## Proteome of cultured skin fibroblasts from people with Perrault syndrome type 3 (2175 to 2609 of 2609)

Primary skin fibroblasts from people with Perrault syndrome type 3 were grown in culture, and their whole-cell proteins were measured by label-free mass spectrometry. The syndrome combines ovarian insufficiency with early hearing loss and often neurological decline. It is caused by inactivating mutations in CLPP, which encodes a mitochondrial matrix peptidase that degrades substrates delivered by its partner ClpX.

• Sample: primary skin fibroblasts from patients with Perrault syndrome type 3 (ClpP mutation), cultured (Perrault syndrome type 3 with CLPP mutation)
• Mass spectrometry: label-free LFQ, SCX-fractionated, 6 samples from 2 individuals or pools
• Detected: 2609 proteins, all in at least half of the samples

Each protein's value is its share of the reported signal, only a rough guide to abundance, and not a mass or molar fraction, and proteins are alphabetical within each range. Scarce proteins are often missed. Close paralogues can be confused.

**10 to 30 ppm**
• Alanine--tRNA ligase, mitochondrial (AARS2)
• L-aminoadipate-semialdehyde dehydrogenase-phosphopantetheinyl transferase (AASDHPPT)
• ATP-binding cassette sub-family B member 10, mitochondrial (ABCB10)
• Medium-chain specific acyl-CoA dehydrogenase, mitochondrial (ACADM)
• Angiotensin-converting enzyme (ACE)
• Peroxisomal acyl-coenzyme A oxidase 1 (ACOX1)
• Peroxisomal acyl-coenzyme A oxidase 2 (ACOX2)
• Peroxisomal acyl-coenzyme A oxidase 3 (ACOX3)
• Aminoacylase-1 (ACY1)
• Adenylate cyclase type 9 (ADCY9)
• Adhesion G protein-coupled receptor A2 (ADGRA2)
• Afadin (AFDN)
• Aftiphilin (AFTPH)
• Arf-GAP with GTPase, ANK repeat and PH domain-containing protein 3 (AGAP3)
• Protein argonaute-2 (AGO2)
• 1-acyl-sn-glycerol-3-phosphate acyltransferase gamma (AGPAT3)
• AH receptor-interacting protein (AIP)
• Adenylate kinase 2, mitochondrial (AK2)
• Proline-rich AKT1 substrate 1 (AKT1S1)
• Alpha-protein kinase 2 (ALPK2)
• Amphiphysin (AMPH)
• Anaphase-promoting complex subunit 1 (ANAPC1)
• Angiopoietin-related protein 2 (ANGPTL2)
• Ankyrin repeat and KH domain-containing protein 1 (ANKHD1)
• Ankyrin repeat and IBR domain-containing protein 1 (ANKIB1)
• Serine/threonine-protein phosphatase 6 regulatory ankyrin repeat subunit A (ANKRD28)
• Amyloid beta precursor protein binding family B member 1 (APBB1)
• Arf-GAP with Rho-GAP domain, ANK repeat and PH domain-containing protein 1 (ARAP1)
• Brefeldin A-inhibited guanine nucleotide-exchange protein 1 (ARFGEF1)
• Arfaptin-2 (ARFIP2)
• Rho GTPase-activating protein 21 (ARHGAP21)
• Rho GTPase-activating protein 24 (ARHGAP24)
• Rho GTPase-activating protein 5 (ARHGAP5)
• Rho guanine nucleotide exchange factor 1 (ARHGEF1)
• Rho guanine nucleotide exchange factor 11 (ARHGEF11)
• Rho guanine nucleotide exchange factor 40 (ARHGEF40)
• LisH domain-containing protein ARMC9 (ARMC9)
• Activating signal cointegrator 1 complex subunit 3 (ASCC3)
• Arginyl-tRNA--protein transferase 1 (ATE1)
• Autophagy-related protein 2 homolog B (ATG2B)
• V-type proton ATPase subunit F (ATP6V1F)
• V-type proton ATPase subunit H (ATP6V1H)
• Cell death regulator Aven (AVEN)
• BAG family molecular chaperone regulator 5 (BAG5)
• BBSome complex member BBS2 (BBS2)
• B-cell receptor-associated protein 31 (BCAP31)
• BCAS3 microtubule associated cell migration factor (BCAS3)
• Breakpoint cluster region protein (BCR)
• Beclin-1 (BECN1)
• BMP-2-inducible protein kinase (BMP2K)
• BLOC-1-related complex subunit 6 (BORCS6)
• Lys-63-specific deubiquitinase BRCC36 (BRCC3)
• Bromodomain-containing protein 2 (BRD2)
• TATA-binding protein-associated factor 172 (BTAF1)
• Complement C1s subcomponent (C1S)
• UPF0415 protein C7orf25 (C7orf25)
• Calcium-binding and coiled-coil domain-containing protein 1 (CALCOCO1)
• F-actin-uncapping protein LRRC16A (CARMIL1)
• Caspase-7 (CASP7)
• Coiled-coil and C2 domain-containing protein 1B (CC2D1B)
• Coiled-coil domain-containing protein 91 (CCDC91)
• Coiled-coil domain-containing protein 93 (CCDC93)
• Cyclin-D1-binding protein 1 (CCNDBP1)
• Cyclin-dependent kinase 16 (CDK16)
• Cyclin-dependent kinase 2 (CDK2)
• Centrosomal protein of 170 kDa protein B (CEP170B)
• Centrosomal protein of 41 kDa (CEP41)
• Centrosomal protein 43 (CEP43)
• Charged multivesicular body protein 7 (CHMP7)
• Inhibitor of nuclear factor kappa-B kinase subunit alpha (CHUK)
• Conserved oligomeric Golgi complex subunit 2 (COG2)
• Conserved oligomeric Golgi complex subunit 7 (COG7)
• COMM domain-containing protein 3 (COMMD3)
• COMM domain-containing protein 9 (COMMD9)
• COP9 signalosome complex subunit 7b (COPS7B)
• Ubiquinone biosynthesis monooxygenase COQ6, mitochondrial (COQ6)
• Copine-2 (CPNE2)
• Crk-like protein (CRKL)
• Casein kinase II subunit alpha' (CSNK2A2)
• Cullin-2 (CUL2)
• Cullin-7 (CUL7)
• Protein DDI1 homolog 2 (DDI2)
• Probable ATP-dependent RNA helicase DDX20 (DDX20)
• Spliceosome RNA helicase DDX39B (DDX39B)
• ATP-dependent DNA/RNA helicase DHX36 (DHX36)
• Disco-interacting protein 2 homolog B (DIP2B)
• Dynein axonemal assembly factor 5 (DNAAF5)
• DnaJ homolog subfamily C member 1 (DNAJC1)
• DnaJ homolog subfamily C member 2 (DNAJC2)
• DnaJ homolog subfamily C member 3 (DNAJC3)
• DnaJ homolog subfamily C member 5 (DNAJC5)
• DnaJ homolog subfamily C member 9 (DNAJC9)
• Dynamin-1 (DNM1)
• Dynamin-binding protein (DNMBP)
• Dedicator of cytokinesis protein 11 (DOCK11)
• Dipeptidyl peptidase 8 (DPP8)
• Desmoplakin (DSP)
• Segment polarity protein dishevelled homolog DVL-2 (DVL2)
• Evolutionarily conserved signaling intermediate in Toll pathway, mitochondrial (ECSIT)
• Enhancer of mRNA-decapping protein 3 (EDC3)
• ER degradation-enhancing alpha-mannosidase-like protein 3 (EDEM3)
• EH domain-containing protein 3 (EHD3)
• EMILIN-1 (EMILIN1)
• Echinoderm microtubule-associated protein-like 2 (EML2)
• Band 4.1-like protein 1 (EPB41L1)
• Ephrin type-A receptor 2 (EPHA2)
• Epsin-2 (EPN2)
• DNA excision repair protein ERCC-5 (ERCC5)
• Endoplasmic reticulum lectin 1 (ERLEC1)
• Endoplasmic reticulum metallopeptidase 1 (ERMP1)
• Protein eva-1 homolog B (EVA1B)
• EVI5-like protein (EVI5L)
• Exocyst complex component 5 (EXOC5)
• Oxaloacetate tautomerase FAHD1, mitochondrial (FAHD1)
• Protein FAM8A1 (FAM8A1)
• FERM, ARHGEF and pleckstrin domain-containing protein 2 (FARP2)
• Tumor necrosis factor receptor superfamily member 6 (FAS)
• Fibulin-2 (FBLN2)
• F-box only protein 22 (FBXO22)
• F-BAR and double SH3 domains protein 1 (FCHSD1)
• Pre-mRNA 3'-end-processing factor FIP1 (FIP1L1)
• Protein farnesyltransferase/geranylgeranyltransferase type-1 subunit alpha (FNTA)
• Focadhesin (FOCAD)
• Forkhead box protein K1 (FOXK1)
• Protein furry homolog-like (FRYL)
• GRIP and coiled-coil domain-containing protein 1 (GCC1)
• Glutathione hydrolase 7 (GGT7)
• ARF GTPase-activating protein GIT1 (GIT1)
• Guanine nucleotide-binding protein-like 3 (GNL3)
• Golgin subfamily A member 1 (GOLGA1)
• Golgi membrane protein 1 (GOLM1)
• Protein GOLM2 (GOLM2)
• G-patch domain and KOW motifs-containing protein (GPKOW)
• G-protein-signaling modulator 1 (GPSM1)
• GRAM domain-containing protein 2B (GRAMD2B)
• Translation factor GUF1, mitochondrial (GUF1)
• Histone H2A type 1-J (H2AC14/H2AC12/H2AJ/…)
• Intracellular hyaluronan-binding protein 4 (HABP4)
• HCLS1-associated protein X-1 (HAX1)
• HEAT repeat-containing protein 6 (HEATR6)
• Probable helicase with zinc finger domain (HELZ)
• Hydroxymethylglutaryl-CoA synthase, cytoplasmic (HMGCS1)
• Inhibitor of nuclear factor kappa-B kinase subunit beta (IKBKB)
• Interleukin-6 receptor subunit beta (IL6ST)
• Importin-11 (IPO11)
• Importin-8 (IPO8)
• Ras GTPase-activating-like protein IQGAP3 (IQGAP3)
• IQ motif and SEC7 domain-containing protein 1 (IQSEC1)
• Insulin receptor substrate 1 (IRS1)
• Inositol 1,4,5-trisphosphate-gated calcium channel ITPR3 (ITPR3)
• Protein ITPRID2 (ITPRID2)
• Intersectin-2 (ITSN2)
• Tyrosine-protein kinase JAK1 (JAK1)
• Transcription factor JunD (JUND)
• Katanin p80 WD40 repeat-containing subunit B1 (KATNB1)
• Calcium-activated potassium channel subunit alpha-1 (KCNMA1)
• Lysine-specific demethylase 3B (KDM3B)
• Kinase D-interacting substrate of 220 kDa (KIDINS220)
• Kinesin-associated protein 3 (KIFAP3)
• KIF-binding protein (KIFBP)
• Kinesin light chain 2 (KLC2)
• Kinesin light chain 4 (KLC4)
• La-related protein 4 (LARP4)
• La-related protein 6 (LARP6)
• DISP complex protein LRCH3 (LRCH3)
• Leucine-rich repeat flightless-interacting protein 2 (LRRFIP2)
• Cell growth-regulating nucleolar protein (LYAR)
• Leucine zipper transcription factor-like protein 1 (LZTFL1)
• Mitotic spindle assembly checkpoint protein MAD1 (MAD1L1)
• MAP kinase-activating death domain protein (MADD)
• Mucosa-associated lymphoid tissue lymphoma translocation protein 1 (MALT1)
• Dual specificity mitogen-activated protein kinase kinase 5 (MAP2K5)
• Mitogen-activated protein kinase kinase kinase 7 (MAP3K7)
• MAP7 domain-containing protein 3 (MAP7D3)
• Acyl-coenzyme A thioesterase MBLAC2 (MBLAC2)
• Membrane-bound acylglycerophosphatidylinositol O-acyltransferase MBOAT7 (MBOAT7)
• DNA replication licensing factor MCM4 (MCM4)
• N(6)-adenosine-methyltransferase catalytic subunit METTL3 (METTL3)
• [F-actin]-monooxygenase MICAL2 (MICAL2)
• MICAL-like protein 1 (MICALL1)
• MICAL-like protein 2 (MICALL2)
• Adenylyltransferase and sulfurtransferase MOCS3 (MOCS3)
• Helicase MOV-10 (MOV10)
• Large ribosomal subunit protein mL39 (MRPL39)
• Large ribosomal subunit protein mL40 (MRPL40)
• Large ribosomal subunit protein mL44 (MRPL44)
• Small ribosomal subunit protein mS22 (MRPS22)
• Small ribosomal subunit protein mS27 (MRPS27)
• DNA mismatch repair protein Msh6 (MSH6)
• Phosphatidylinositol-3,5-bisphosphate 3-phosphatase MTMR14 (MTMR14)
• Metaxin-2 (MTX2)
• Myb-binding protein 1A (MYBBP1A)
• Unconventional myosin-Va (MYO5A)
• N-alpha-acetyltransferase 25, NatB auxiliary subunit (NAA25)
• N-alpha-acetyltransferase 50 (NAA50)
• Nucleus accumbens-associated protein 1 (NACC1)
• Alpha-soluble NSF attachment protein (NAPA)
• Neurobeachin (NBEA)
• Condensin complex subunit 3 (NCAPG)
• Neurochondrin (NCDN)
• NCK-interacting protein with SH3 domain (NCKIPSD)
• Nuclear receptor coactivator 7 (NCOA7)
• NADH dehydrogenase [ubiquinone] 1 alpha subcomplex subunit 5 (NDUFA5)
• Negative elongation factor C/D (NELFCD)
• Nuclear factor NF-kappa-B p105 subunit (NFKB1)
• Na(+)/H(+) exchange regulatory cofactor NHE-RF2 (NHERF2)
• Ribosyldihydronicotinamide dehydrogenase [quinone] (NQO2)
• Protein FAN (NSMAF)
• U8 snoRNA-decapping enzyme (NUDT16)
• Nuclear pore complex protein Nup153 (NUP153)
• Nucleoporin Nup37 (NUP37)
• Nuclear RNA export factor 1 (NXF1)
• Oxysterol-binding protein-related protein 2 (OSBPL2)
• Protein OSCP1 (OSCP1)
• Serine/threonine-protein kinase PAK 4 (PAK4)
• Protein PALS1 (PALS1)
• Poly(A) polymerase alpha (PAPOLA)
• Bifunctional 3'-phosphoadenosine 5'-phosphosulfate synthase 2 (PAPSS2)
• Partitioning defective 3 homolog (PARD3)
• Protein mono-ADP-ribosyltransferase PARP10 (PARP10)
• Protein mono-ADP-ribosyltransferase PARP14 (PARP14)
• Protocadherin-18 (PCDH18)
• [Pyruvate dehydrogenase [acetyl-transferring]]-phosphatase 1, mitochondrial (PDP1)
• Sister chromatid cohesion protein PDS5 homolog A (PDS5A)
• Chronophin (PDXP)
• PDZ domain-containing protein 8 (PDZD8)
• E3 ubiquitin-protein ligase PDZRN3 (PDZRN3)
• Peroxisomal biogenesis factor 19 (PEX19)
• Peroxisomal targeting signal 1 receptor (PEX5)
• Prefoldin subunit 5 (PFDN5)
• Pleckstrin homology-like domain family B member 2 (PHLDB2)
• Phosphatidylinositol 3-kinase regulatory subunit alpha (PIK3R1)
• 1-phosphatidylinositol 4,5-bisphosphate phosphodiesterase delta-3 (PLCD3)
• Pleckstrin homology domain-containing family A member 5 (PLEKHA5)
• Pleckstrin homology domain-containing family F member 1 (PLEKHF1)
• Phosphomevalonate kinase (PMVK)
• Bifunctional polynucleotide phosphatase/kinase (PNKP)
• RNA-binding protein PNO1 (PNO1)
• Calcium-independent phospholipase A2-gamma (PNPLA8)
• Protein O-glucosyltransferase 1 (POGLUT1)
• DNA-directed RNA polymerase II subunit GRINL1A (POLR2M)
• Peptidyl-prolyl cis-trans isomerase-like 3 (PPIL3)
• Protein phosphatase 1B (PPM1B)
• Protoporphyrinogen oxidase (PPOX)
• Serine/threonine-protein phosphatase 2A regulatory subunit B'' subunit alpha (PPP2R3A)
• Serine/threonine-protein phosphatase 2A 56 kDa regulatory subunit alpha isoform (PPP2R5A)
• Serine/threonine-protein phosphatase 4 regulatory subunit 3A (PPP4R3A)
• 5'-AMP-activated protein kinase subunit beta-2 (PRKAB2)
• 5'-AMP-activated protein kinase subunit gamma-1 (PRKAG1)
• Protein kinase C iota type (PRKCI)
• Serine/threonine-protein kinase D2 (PRKD2)
• U4/U6 small nuclear ribonucleoprotein Prp31 (PRPF31)
• Phosphoribosyl pyrophosphate synthase-associated protein 2 (PRPSAP2)
• Protein PRRC2B (PRRC2B)
• Presenilin-1 (PSEN1)
• Paraspeckle component 1 (PSPC1)
• Prostaglandin G/H synthase 1 (PTGS1)
• Tyrosine-protein phosphatase non-receptor type 9 (PTPN9)
• Receptor-type tyrosine-protein phosphatase mu (PTPRM)
• Peptidyl-tRNA hydrolase 2, mitochondrial (PTRH2)
• Apoptosis-associated speck-like protein containing a CARD (PYCARD)
• Sulfhydryl oxidase 2 (QSOX2)
• Rab5 GDP/GTP exchange factor (RABGEF1)
• Geranylgeranyl transferase type-2 subunit alpha (RABGGTA)
• Geranylgeranyl transferase type-2 subunit beta (RABGGTB)
• DNA repair protein RAD50 (RAD50)
• E3 SUMO-protein ligase RanBP2 (RANBP2)
• Rap guanine nucleotide exchange factor 2 (RAPGEF2)
• Rap guanine nucleotide exchange factor 6 (RAPGEF6)
• Probable arginine--tRNA ligase, mitochondrial (RARS2)
• Ras GTPase-activating protein 3 (RASA3)
• Ribonucleoprotein PTB-binding 1 (RAVER1)
• RNA-binding protein 26 (RBM26)
• RNA-binding protein 33 (RBM33)
• RalBP1-associated Eps domain-containing protein 1 (REPS1)
• Reticulophagy regulator 3 (RETREG3)
• Oligoribonuclease, mitochondrial (REXO2)
• Replication factor C subunit 1 (RFC1)
• Replication factor C subunit 4 (RFC4)
• Rho family-interacting cell polarization regulator 1 (RIPOR1)
• Regulator of microtubule dynamics protein 2 (RMDN2)
• 2-5A-dependent ribonuclease (RNASEL)
• Roundabout homolog 1 (ROBO1)
• Regulation of nuclear pre-mRNA domain-containing protein 1B (RPRD1B)
• Sacsin (SACS)
• Sterile alpha motif domain-containing protein 9 (SAMD9)
• U4/U6.U5 tri-snRNP-associated protein 1 (SART1)
• Myotubularin-related protein 5 (SBF1)
• Secernin-3 (SCRN3)
• Actin-histidine N-methyltransferase (SETD3)
• N-sulphoglucosamine sulphohydrolase (SGSH)
• Sialate O-acetylesterase (SIAE)
• NAD-dependent protein deacetylase sirtuin-1 (SIRT1)
• NAD-dependent protein deacylase sirtuin-5, mitochondrial (SIRT5)
• Excitatory amino acid transporter 1 (SLC1A3)
• Proton-coupled zinc antiporter SLC30A1 (SLC30A1)
• Proton-coupled zinc antiporter SLC30A9, mitochondrial (SLC30A9)
• Stromal membrane-associated protein 2 (SMAP2)
• Structural maintenance of chromosomes protein 2 (SMC2)
• Serine/threonine-protein kinase SMG1 (SMG1)
• Telomerase-binding protein EST1A (SMG6)
• Nonsense-mediated mRNA decay factor SMG8 (SMG8)
• Nonsense-mediated mRNA decay factor SMG9 (SMG9)
• Spermine synthase (SMS)
• WD40 repeat-containing protein SMU1 (SMU1)
• U5 small nuclear ribonucleoprotein 200 kDa helicase (SNRNP200)
• Sorting nexin-33 (SNX33)
• Sorting nexin-4 (SNX4)
• Sorting nexin-8 (SNX8)
• Sterol O-acyltransferase 1 (SOAT1)
• Son of sevenless homolog 1 (SOS1)
• Ankyrin repeat domain-containing protein SOWAHC (SOWAHC)
• Nuclear autoantigen Sp-100 (SP100)
• Cytospin-A (SPECC1L)
• Serine palmitoyltransferase 2 (SPTLC2)
• SLIT-ROBO Rho GTPase-activating protein 2 (SRGAP2)
• Serine racemase (SRR)
• Serine/arginine-rich splicing factor 10 (SRSF10/SRSF12)
• Serine/arginine-rich splicing factor 11 (SRSF11)
• Signal transducing adapter molecule 2 (STAM2)
• Signal transducer and activator of transcription 5A (STAT5A)
• Signal transducer and activator of transcription 5B (STAT5B)
• Syntaxin-18 (STX18)
• Syntaxin-2 (STX2)
• Symplekin (SYMPK)
• TBC1 domain family member 10A (TBC1D10A)
• TBC1 domain family member 17 (TBC1D17)
• TBC1 domain family member 4 (TBC1D4)
• Serine/threonine-protein kinase TBK1 (TBK1)
• Transcription elongation factor A protein-like 3 (TCEAL3/TCEAL5)
• Terminal nucleotidyltransferase 5A (TENT5A)
• Nucleolysin TIAR (TIAL1)
• Tight junction-associated protein 1 (TJAP1)
• Transmembrane protein 131 (TMEM131)
• Transmembrane and ubiquitin-like domain-containing protein 2 (TMUB2)
• Transportin-3 (TNPO3)
• Tensin-2 (TNS2)
• Torsin-1A (TOR1A)
• Apoptosis-stimulating of p53 protein 2 (TP53BP2)
• Tumor protein p53-inducible protein 11 (TP53I11)
• Trafficking protein particle complex subunit 12 (TRAPPC12)
• Trafficking protein particle complex subunit 8 (TRAPPC8)
• Tripartite motif-containing protein 16 (TRIM16)
• Tripartite motif-containing protein 2 (TRIM2)
• E3 ubiquitin-protein ligase TRIM32 (TRIM32)
• tRNA (guanine(26)-N(2))-dimethyltransferase (TRMT1)
• tRNA (adenine(58)-N(1))-methyltransferase non-catalytic subunit TRM6 (TRMT6)
• Pre-rRNA-processing protein TSR1 homolog (TSR1)
• Gamma-tubulin complex component 2 (TUBGCP2)
• Thymidine phosphorylase (TYMP)
• Uveal autoantigen with coiled-coil domains and ankyrin repeats (UACA)
• UDP-N-acetylhexosamine pyrophosphorylase-like protein 1 (UAP1L1)
• Ubiquitin conjugation factor E4 B (UBE4B)
• Ubiquilin-4 (UBQLN4)
• E3 ubiquitin-protein ligase UBR1 (UBR1)
• Nucleolar transcription factor 1 (UBTF)
• UBX domain-containing protein 6 (UBXN6)
• Vesicle transport protein USE1 (USE1)
• Guanine nucleotide exchange factor VAV2 (VAV2)
• Versican core protein (VCAN)
• Vacuolar protein sorting-associated protein 11 homolog (VPS11)
• Vacuolar protein sorting-associated protein 16 homolog (VPS16)
• Vacuolar protein sorting-associated protein 33B (VPS33B)
• Vam6/Vps39-like protein (VPS39)
• Vacuolar protein sorting-associated protein 8 homolog (VPS8)
• Actin-binding protein WASF1 (WASF1)
• WW domain-binding protein 11 (WBP11)
• WD repeat-containing protein 48 (WDR48)
• WD repeat-containing protein 55 (WDR55)
• WD repeat-containing protein 81 (WDR81)
• Exportin-4 (XPO4)
• Exportin-5 (XPO5)
• 5'-3' exoribonuclease 2 (XRN2)
• Tyrosine--tRNA ligase, mitochondrial (YARS2)
• YLP motif-containing protein 1 (YLPM1)
• ATP-dependent zinc metalloprotease YME1L1 (YME1L1)
• 3'-5' RNA helicase YTHDC2 (YTHDC2)
• Zinc finger CCCH domain-containing protein 7A (ZC3H7A)
• Zinc finger CCCH domain-containing protein 7B (ZC3H7B)
• mRNA decay activator protein ZFP36L2 (ZFP36L2)
• Zinc finger FYVE domain-containing protein 16 (ZFYVE16)
• Zinc finger protein 503 (ZNF503/ZNF703)
• NFX1-type zinc finger-containing protein 1 (ZNFX1)

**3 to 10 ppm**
• ATPase family gene 2 protein homolog B (AFG2B)
• Ankyrin repeat domain-containing protein 50 (ANKRD50)
• tRNA endonuclease ANKZF1 (ANKZF1)
• Copper-transporting ATPase 1 (ATP7A)
• Lipid droplet-regulating VLDL assembly factor AUP1 (AUP1)
• Bridge-like lipid transfer protein family member 1 (BLTP1)
• Cyclin-K (CCNK)
• Protein CLEC16A (CLEC16A)
• Conserved oligomeric Golgi complex subunit 3 (COG3)
• Dedicator of cytokinesis protein 10 (DOCK10)
• ETS-related transcription factor Elf-1 (ELF1)
• Autotaxin (ENPP2)
• Protocadherin Fat 4 (FAT4)
• F-box only protein 3 (FBXO3)
• Folliculin (FLCN)
• Glomulin (GLMN)
• Transcription initiation factor IIE subunit beta (GTF2E2)
• Interleukin-1 receptor-associated kinase 1 (IRAK1)
• E3 ubiquitin-protein ligase KCMF1 (KCMF1)
• DNA ligase 1 (LIG1)
• DNA ligase 3 (LIG3)
• Lon protease homolog 2, peroxisomal (LONP2)
• Leucine-rich repeat and calponin homology domain-containing protein 1 (LRCH1)
• Leucine-rich repeat and calponin homology domain-containing protein 2 (LRCH2)
• Large ribosomal subunit protein uL14m (MRPL14)
• Mitotic-spindle organizing protein 2A (MZT2A/MZT2B)
• Neurobeachin-like protein 1 (NBEAL1)
• Nuclear receptor coactivator 2 (NCOA2)
• Nuclear speckle splicing regulatory protein 1 (NSRP1)
• NEDD8 ultimate buster 1 (NUB1)
• Protein OS-9 (OS9)
• Sister chromatid cohesion protein PDS5 homolog B (PDS5B)
• 14 kDa phosphohistidine phosphatase (PHPT1)
• DNA-directed RNA polymerase II subunit RPB1 (POLR2A)
• Protein arginine N-methyltransferase 3 (PRMT3)
• Polypyrimidine tract-binding protein 3 (PTBP3)
• Replication termination factor 2 (RTF2)
• Protein strawberry notch homolog 1 (SBNO1)
• Solute carrier family 12 member 9 (SLC12A9)
• Solute carrier family 41 member 3 (SLC41A3)
• Sodium/calcium exchanger 1 (SLC8A1)
• Single-stranded DNA-binding protein, mitochondrial (SSBP1)
• Transcription elongation factor SPT6 (SUPT6H)
• TGF-beta-activated kinase 1 and MAP3K7-binding protein 2 (TAB2)
• TBC1 domain family member 13 (TBC1D13)
• TRAF-type zinc finger domain-containing protein 1 (TRAFD1)
• Hamartin (TSC1)
• tRNA-splicing endonuclease subunit Sen34 (TSEN34)
• Up-regulator of cell proliferation (URGCP)
• Vacuolar protein sorting-associated protein 37B (VPS37B)
• Vesicle transport through interaction with t-SNAREs homolog 1B (VTI1B)
• WD repeat and FYVE domain-containing protein 3 (WDFY3)